## Kryptolebias marmoratus XP_017282194.1 (cytochrome b-c1 complex subunit 7)

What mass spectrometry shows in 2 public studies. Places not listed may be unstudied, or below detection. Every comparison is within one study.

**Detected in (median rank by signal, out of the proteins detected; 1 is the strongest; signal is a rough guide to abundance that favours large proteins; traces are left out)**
- forebrain | no. 460 of 1200 (1 study)
- liver | no. 400 of 800 (1 study)
- brain | no. 450 of 810 (1 study)